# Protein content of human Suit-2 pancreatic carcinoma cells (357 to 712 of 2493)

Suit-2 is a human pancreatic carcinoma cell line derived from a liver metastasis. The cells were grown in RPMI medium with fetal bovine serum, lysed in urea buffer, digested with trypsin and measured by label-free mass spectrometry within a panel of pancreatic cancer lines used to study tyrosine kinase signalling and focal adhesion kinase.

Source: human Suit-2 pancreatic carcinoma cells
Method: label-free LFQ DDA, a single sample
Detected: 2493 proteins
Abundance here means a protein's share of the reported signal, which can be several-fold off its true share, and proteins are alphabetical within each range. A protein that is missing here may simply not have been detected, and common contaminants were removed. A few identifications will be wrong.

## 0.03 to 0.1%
Acetyl-CoA carboxylase 1 (ACACA); Actin-related protein 2 (ACTR2); Actin-related protein 3 (ACTR3); Protein AHNAK2 (AHNAK2); Adenylate kinase 2, mitochondrial (AK2); Acidic leucine-rich nuclear phosphoprotein 32 family member A (ANP32A); DNA repair nuclease/redox regulator APEX1 (APEX1); ATP synthase peripheral stalk subunit OSCP, mitochondrial (ATP5PO); Ataxin-10 (ATXN10); Barrier-to-autointegration factor (BANF1); Transcription factor BTF3 (BTF3); Complement component 1 Q subcomponent-binding protein, mitochondrial (C1QBP); Multifunctional protein CAD (CAD); F-actin-capping protein subunit alpha-1 (CAPZA1); F-actin-capping protein subunit beta (CAPZB); Calpastatin (CAST); Caveolin-1 (CAV1); Chromobox protein homolog 3 (CBX3); Hsp90 co-chaperone Cdc37 (CDC37); Cyclin-dependent kinase 1 (CDK1); Chloride intracellular channel protein 4 (CLIC4); Coatomer subunit beta' (COPB2); Coatomer subunit gamma-1 (COPG1); Coronin-1C (CORO1C); Cytochrome c oxidase subunit 4 isoform 1, mitochondrial (COX4I1); Cathepsin D (CTSD).
Aspartate--tRNA ligase, cytoplasmic (DARS1); DNA damage-binding protein 1 (DDB1); ATP-dependent RNA helicase DDX1 (DDX1); Probable ATP-dependent RNA helicase DDX17 (DDX17); Nucleolar RNA helicase 2 (DDX21); Probable ATP-dependent RNA helicase DDX6 (DDX6); Dihydrolipoyl dehydrogenase, mitochondrial (DLD); DnaJ homolog subfamily A member 1 (DNAJA1); Enoyl-CoA hydratase, mitochondrial (ECHS1); 116 kDa U5 small nuclear ribonucleoprotein component (EFTUD2); Epidermal growth factor receptor (EGFR); EH domain-containing protein 1 (EHD1); Eukaryotic translation initiation factor 2 subunit 1 (EIF2S1); Eukaryotic translation initiation factor 2 subunit 2 (EIF2S2); Eukaryotic translation initiation factor 3 subunit E (EIF3E); Eukaryotic translation initiation factor 3 subunit I (EIF3I); Eukaryotic translation initiation factor 5B (EIF5B); Eukaryotic translation initiation factor 6 (EIF6); Echinoderm microtubule-associated protein-like 4 (EML4); Enhancer of rudimentary homolog (ERH); Extended synaptotagmin-1 (ESYT1); rRNA 2'-O-methyltransferase fibrillarin (FBL); Four and a half LIM domains protein 2 (FHL2); Peptidyl-prolyl cis-trans isomerase FKBP1A (FKBP1A); Peptidyl-prolyl cis-trans isomerase FKBP3 (FKBP3); Glucose-6-phosphate 1-dehydrogenase (G6PD).
Stalled ribosome sensor GCN1 (GCN1); Glutaredoxin-3 (GLRX3); Gelsolin (GSN); Eukaryotic peptide chain release factor GTP-binding subunit ERF3A (GSPT1); Histone H1.2 (H1-2); Histone H2A.V (H2AZ2/H2AZ1); Trifunctional enzyme subunit beta, mitochondrial (HADHB); Hepatoma-derived growth factor (HDGF); Hypoxanthine-guanine phosphoribosyltransferase (HPRT1); 3-hydroxyacyl-CoA dehydrogenase type-2 (HSD17B10); E3 ubiquitin-protein ligase HUWE1 (HUWE1); Importin-7 (IPO7); Jupiter microtubule associated homolog 1 (JPT1); KH domain-containing, RNA-binding, signal transduction-associated protein 1 (KHDRBS1); Importin subunit alpha-1 (KPNA2); Kinectin (KTN1); Cytosol aminopeptidase (LAP3); LIM and SH3 domain protein 1 (LASP1); Lamin-B2 (LMNB2); Leucine-rich repeat-containing protein 59 (LRRC59); Leucine-rich repeat flightless-interacting protein 1 (LRRFIP1); Leukotriene A-4 hydrolase (LTA4H); Microtubule-actin cross-linking factor 1, isoforms 1/2/3/4/5 (MACF1); Core histone macro-H2A.1 (MACROH2A1); Microtubule-associated protein 4 (MAP4); Microtubule-associated protein RP/EB family member 1 (MAPRE1).
Myristoylated alanine-rich C-kinase substrate (MARCKS); S-adenosylmethionine synthase isoform type-2 (MAT2A); DNA replication licensing factor MCM4 (MCM4); Myosin-10 (MYH10); Neutral cholesterol ester hydrolase 1 (NCEH1); Nuclear migration protein nudC (NUDC); Nuclear transport factor 2 (NUTF2); Ubiquitin thioesterase OTUB1 (OTUB1); Serine/threonine-protein kinase PAK 2 (PAK2); Bifunctional 3'-phosphoadenosine 5'-phosphosulfate synthase 2 (PAPSS2); Pyridoxal kinase (PDXK); Peroxiredoxin-2 (PRDX2); Glucosidase 2 subunit beta (PRKCSH); Protein arginine N-methyltransferase 1 (PRMT1); Pre-mRNA-processing factor 19 (PRPF19); Ribose-phosphate pyrophosphokinase 1 (PRPS1); Proteasome subunit alpha type-3 (PSMA3); Proteasome subunit alpha type-4 (PSMA4); Proteasome subunit alpha type-6 (PSMA6); Proteasome subunit beta type-1 (PSMB1); 26S proteasome regulatory subunit 4 (PSMC1); 26S proteasome regulatory subunit 6A (PSMC3); 26S proteasome regulatory subunit 8 (PSMC5); 26S proteasome regulatory subunit 10B (PSMC6); 26S proteasome non-ATPase regulatory subunit 1 (PSMD1); 26S proteasome non-ATPase regulatory subunit 11 (PSMD11).
Proteasome activator complex subunit 2 (PSME2); Poly(U)-binding-splicing factor PUF60 (PUF60); Ras-related protein Rab-7a (RAB7A); Ras-related C3 botulinum toxin substrate 1 (RAC1/RAC3); UV excision repair protein RAD23 homolog B (RAD23B); Reticulocalbin-1 (RCN1); Large ribosomal subunit protein uL13 (RPL13A/RPL13AP3); Large ribosomal subunit protein eL20 (RPL18A); Large ribosomal subunit protein eL19 (RPL19); Large ribosomal subunit protein uL14 (RPL23); Large ribosomal subunit protein eL24 (RPL24); Large ribosomal subunit protein eL28 (RPL28); Large ribosomal subunit protein eL29 (RPL29); Large ribosomal subunit protein uL29 (RPL35); Large ribosomal subunit protein eL36 (RPL36); Ribosomal protein eL42-like (RPL36AL/RPL36A); Large ribosomal subunit protein eL38 (RPL38); Large ribosomal subunit protein P1 (RPLP1); Small ribosomal subunit protein uS19 (RPS15); Small ribosomal subunit protein eS17 (RPS17); Small ribosomal subunit protein eS21 (RPS21); Small ribosomal subunit protein eS24 (RPS24); Small ribosomal subunit protein eS26 (RPS26/RPS26P11); Small ribosomal subunit protein eS28 (RPS28); Small ribosomal subunit protein uS14 (RPS29); Small ribosomal subunit protein uS7 (RPS5).
Small ribosomal subunit protein eS6 (RPS6); Ribosomal L1 domain-containing protein 1 (RSL1D1); Septin-7 (SEPTIN7); Splicing factor 3A subunit 1 (SF3A1); Splicing factor 3B subunit 1 (SF3B1); Splicing factor 3B subunit 3 (SF3B3); Serine hydroxymethyltransferase, mitochondrial (SHMT2); Solute carrier family 25 member 3 (SLC25A3); Large neutral amino acids transporter small subunit 1 (SLC7A5); U5 small nuclear ribonucleoprotein 200 kDa helicase (SNRNP200); U1 small nuclear ribonucleoprotein 70 kDa (SNRNP70); Small nuclear ribonucleoprotein-associated proteins B and B' (SNRPB/SNRPN); SPATS2-like protein (SPATS2L); Lupus La protein (SSB); Hsc70-interacting protein (ST13/ST13P4/ST13P5); Stathmin (STMN1); Transcription elongation factor A protein 1 (TCEA1); Testin (TES); Lamina-associated polypeptide 2, isoform alpha (TMPO); Tensin-3 (TNS3); Tropomyosin alpha-4 chain (TPM4); Nucleoprotein TPR (TPR); Translationally-controlled tumor protein (TPT1); Heat shock protein 75 kDa, mitochondrial (TRAP1); Thioredoxin domain-containing protein 5 (TXNDC5); Splicing factor U2AF 65 kDa subunit (U2AF2).
Ubiquitin-conjugating enzyme E2 L3 (UBE2L3); Ubiquitin-conjugating enzyme E2 variant 1 (UBE2V1); Regulator of nonsense transcripts 1 (UPF1); Cytochrome b-c1 complex subunit 2, mitochondrial (UQCRC2); Valine--tRNA ligase (VARS1); Tryptophan--tRNA ligase, cytoplasmic (WARS1); Exportin-1 (XPO1); Tyrosine--tRNA ligase, cytoplasmic (YARS1); 14-3-3 protein gamma (YWHAG).

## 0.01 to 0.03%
ATP-binding cassette sub-family E member 1 (ABCE1); Aconitate hydratase, mitochondrial (ACO2); Alcohol dehydrogenase class-3 (ADH5); Apoptosis-inducing factor 1, mitochondrial (AIFM1); Aminoacyl tRNA synthase complex-interacting multifunctional protein 1 (AIMP1); Aldo-keto reductase family 1 member A1 (AKR1A1); Aldo-keto reductase family 1 member B1 (AKR1B1); Delta-1-pyrroline-5-carboxylate synthase (ALDH18A1); Aldehyde dehydrogenase, mitochondrial (ALDH2); THO complex subunit 4 (ALYREF); Acidic leucine-rich nuclear phosphoprotein 32 family member B (ANP32B); AP-1 complex subunit beta-1 (AP1B1); AP-2 complex subunit beta (AP2B1); ADP-ribosylation factor 4 (ARF4); Actin-related protein 2/3 complex subunit 1B (ARPC1B); Actin-related protein 2/3 complex subunit 2 (ARPC2); Actin-related protein 2/3 complex subunit 3 (ARPC3); Actin-related protein 2/3 complex subunit 5 (ARPC5); Asparagine synthetase [glutamine-hydrolyzing] (ASNS).
ATP synthase F(1) complex subunit gamma, mitochondrial (ATP5F1C); Ataxin-2-like protein (ATXN2L); Beta-2-microglobulin (B2M); B-cell receptor-associated protein 31 (BCAP31); Basigin (BSG); Mitotic checkpoint protein BUB3 (BUB3); eIF5-mimic protein 2 (BZW1); Cullin-associated NEDD8-dissociated protein 1 (CAND1); Macrophage-capping protein (CAPG); Calpain-1 catalytic subunit (CAPN1); Calpain small subunit 1 (CAPNS1); Caprin-1 (CAPRIN1); F-actin-capping protein subunit alpha-2 (CAPZA2); Caveolae-associated protein 2 (CAVIN2); Chromobox protein homolog 5 (CBX5); Cell division control protein 42 homolog (CDC42); Protein CDV3 homolog (CDV3); Cytoskeleton-associated protein 4 (CKAP4); UMP-CMP kinase (CMPK1).
CCHC-type zinc finger nucleic acid binding protein (CNBP); Calponin-2 (CNN2); Coronin-1B (CORO1B); Cytochrome c oxidase subunit 5B, mitochondrial (COX5B); Copine-3 (CPNE3); Quinone oxidoreductase (CRYZ); Catenin alpha-1 (CTNNA1); CTP synthase 1 (CTPS1); Cytochrome b5 type B (CYB5B); DAZ-associated protein 1 (DAZAP1); Drebrin (DBN1); ATP-dependent RNA helicase DHX15 (DHX15); Protein diaphanous homolog 1 (DIAPH1); Dickkopf-related protein 1 (DKK1); Dipeptidyl peptidase 3 (DPP3); Destrin (DSTN); Dynein light chain 1, cytoplasmic (DYNLL1); Eukaryotic translation initiation factor 2A (EIF2A); Eukaryotic translation initiation factor 3 subunit D (EIF3D).
Eukaryotic translation initiation factor 3 subunit G (EIF3G); Eukaryotic translation initiation factor 3 subunit L (EIF3L); Eukaryotic translation initiation factor 4 gamma 2 (EIF4G2); ELAV-like protein 1 (ELAVL1); Elongin-B (ELOB); Band 4.1-like protein 2 (EPB41L2); S-formylglutathione hydrolase (ESD); Eukaryotic peptide chain release factor subunit 1 (ETF1); Electron transfer flavoprotein subunit alpha, mitochondrial (ETFA); Electron transfer flavoprotein subunit beta (ETFB); Phenylalanine--tRNA ligase beta subunit (FARSB); Ubiquitin-like FUBI-ribosomal protein eS30 fusion protein (FAU); Far upstream element-binding protein 3 (FUBP3); RNA-binding protein FXR1 (FXR1); Ras GTPase-activating protein-binding protein 2 (G3BP2); Guanine deaminase (GDA); Glutamine--fructose-6-phosphate aminotransferase [isomerizing] 1 (GFPT1); Guanine nucleotide-binding protein G(i) subunit alpha-2 (GNAI2); Guanine nucleotide-binding protein G(I)/G(S)/G(T) subunit beta-1 (GNB1).
GrpE protein homolog 1, mitochondrial (GRPEL1); General transcription factor II-I (GTF2I); Hexokinase-1 (HK1); Heterogeneous nuclear ribonucleoprotein D-like (HNRNPDL); Heterogeneous nuclear ribonucleoprotein H3 (HNRNPH3); Heterogeneous nuclear ribonucleoprotein U-like protein 2 (HNRNPUL2); Peroxisomal multifunctional enzyme type 2 (HSD17B4); Putative heat shock protein HSP 90-beta 2 (HSP90AB2P); Isoleucine--tRNA ligase, cytoplasmic (IARS1); Isocitrate dehydrogenase [NADP] cytoplasmic (IDH1); Isocitrate dehydrogenase [NADP], mitochondrial (IDH2); Integrin alpha-6 (ITGA6); Leucine--tRNA ligase, cytoplasmic (LARS1); Delta(14)-sterol reductase LBR (LBR); LIM domain and actin-binding protein 1 (LIMA1); Vesicular integral-membrane protein VIP36 (LMAN2); Lon protease homolog, mitochondrial (LONP1); Putative RNA-binding protein Luc7-like 2 (LUC7L2); Methionine--tRNA ligase, cytoplasmic (MARS1).
DNA replication licensing factor MCM2 (MCM2); DNA replication licensing factor MCM3 (MCM3); DNA replication licensing factor MCM6 (MCM6); DNA replication licensing factor MCM7 (MCM7); Myotrophin (MTPN); N-alpha-acetyltransferase 15, NatA auxiliary subunit (NAA15); Nicotinamide phosphoribosyltransferase (NAMPT); N-acetylneuraminate-9-phosphate synthase (NANS); Asparagine--tRNA ligase, cytoplasmic (NARS1); Na(+)/H(+) exchange regulatory cofactor NHE-RF1 (NHERF1); Vesicle-fusing ATPase (NSF); RNA cytosine C(5)-methyltransferase NSUN2 (NSUN2); Poly [ADP-ribose] polymerase 1 (PARP1); Pyruvate dehydrogenase E1 component subunit beta, mitochondrial (PDHB); Phosphoribosylformylglycinamidine synthase (PFAS); Purine nucleoside phosphorylase (PNP); Protein phosphatase 1G (PPM1G); Serine/threonine-protein phosphatase 2A catalytic subunit alpha isoform (PPP2CA); Peroxiredoxin-4 (PRDX4).
Peroxiredoxin-5, mitochondrial (PRDX5); Proteasome subunit beta type-2 (PSMB2); Proteasome subunit beta type-4 (PSMB4); 26S proteasome regulatory subunit 6B (PSMC4); 26S proteasome non-ATPase regulatory subunit 13 (PSMD13); 26S proteasome non-ATPase regulatory subunit 4 (PSMD4); Glutamine--tRNA ligase (QARS1); Ras-related protein Rab-11B (RAB11B/RAB11A); Ras-related protein Rab-1A (RAB1A); Ras-related protein Rab-1B (RAB1B); Ras-related protein Rab-2A (RAB2A/RAB2B); Ras-related protein Rab-5C (RAB5C); Ras-related protein Rab-6A (RAB6A); DNA repair protein RAD50 (RAD50); RNA-binding protein Raly (RALY); Ran GTPase-activating protein 1 (RANGAP1); RNA-binding protein 14 (RBM14); RNA-binding protein 3 (RBM3); Radixin (RDX).
Oligoribonuclease, mitochondrial (REXO2); Aminopeptidase B (RNPEP); Large ribosomal subunit protein eL14 (RPL14); Large ribosomal subunit protein eL34 (RPL34); Large ribosomal subunit protein eL33 (RPL35A); Putative ribosomal protein eL39-like 5 (RPL39P5/RPL39); Dolichyl-diphosphooligosaccharide--protein glycosyltransferase subunit 2 (RPN2); Small ribosomal subunit protein eS10 (RPS10/RPS10P5); RNA-splicing ligase RtcB homolog (RTCB); Reticulon-4 (RTN4); Protein S100-A13 (S100A13); Scaffold attachment factor B1 (SAFB); SAP domain-containing ribonucleoprotein (SARNP); Secretory carrier-associated membrane protein 1 (SCAMP1); Secernin-1 (SCRN1); Septin-11 (SEPTIN11); Sideroflexin-1 (SFXN1); STE20-like serine/threonine-protein kinase (SLK); Structural maintenance of chromosomes protein 1A (SMC1A).
Structural maintenance of chromosomes protein 3 (SMC3); Structural maintenance of chromosomes protein 4 (SMC4); Small nuclear ribonucleoprotein Sm D1 (SNRPD1); Small nuclear ribonucleoprotein F (SNRPF); NHP2-like protein 1 (SNU13); Kunitz-type protease inhibitor 2 (SPINT2); Sequestosome-1 (SQSTM1); Sorcin (SRI); SRSF protein kinase 1 (SRPK1); Serine/arginine repetitive matrix protein 2 (SRRM2); Serrate RNA effector molecule homolog (SRRT); Serine/arginine-rich splicing factor 2 (SRSF2); Serine/arginine-rich splicing factor 6 (SRSF6); Serine/arginine-rich splicing factor 7 (SRSF7); Single-stranded DNA-binding protein, mitochondrial (SSBP1); FACT complex subunit SSRP1 (SSRP1); Double-stranded RNA-binding protein Staufen homolog 1 (STAU1); Activated RNA polymerase II transcriptional coactivator p15 (SUB1); Protein SGT1 homolog (SUGT1).
FACT complex subunit SPT16 (SUPT16H); Thyroid hormone receptor-associated protein 3 (THRAP3); Transportin-1 (TNPO1); Tripeptidyl-peptidase 2 (TPP2); E3 ubiquitin/ISG15 ligase TRIM25 (TRIM25); Tubulin alpha-1C chain (TUBA1C); Thioredoxin-like protein 1 (TXNL1); Thioredoxin reductase 1, cytoplasmic (TXNRD1); Ubiquitin-associated protein 2-like (UBAP2L); Ubiquitin-conjugating enzyme E2 N (UBE2N); General vesicular transport factor p115 (USO1); Ubiquitin carboxyl-terminal hydrolase 14 (USP14); Ubiquitin carboxyl-terminal hydrolase 5 (USP5); Vesicle-associated membrane protein-associated protein A (VAPA); Non-selective voltage-gated ion channel VDAC3 (VDAC3); Vacuolar protein sorting-associated protein 35 (VPS35); Exportin-7 (XPO7); Y-box-binding protein 3 (YBX3); 14-3-3 protein eta (YWHAH).
Zyxin (ZYX).